zinc finger (MYND type) family protein / programmed cell death 2 C-terminal domain-containing protein (At4g02220) in Arabidopsis thaliana [AT4G02220]

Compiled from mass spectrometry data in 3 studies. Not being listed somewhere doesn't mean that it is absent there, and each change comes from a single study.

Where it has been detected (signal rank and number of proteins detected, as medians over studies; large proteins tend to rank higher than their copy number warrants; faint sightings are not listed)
seedling [#4300 of 6100 (1 study)]

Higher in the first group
leaves of mature rosette of Arabidopsis thaliana | ciaf1-1 mutant vs wild type Col-0 | 1.8× (n=2)

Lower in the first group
Arabidopsis thaliana plants | nitrogen starvation vs control with nitrogen, in atg8 nine-gene mutant | quantified only in atg8 control (n=4)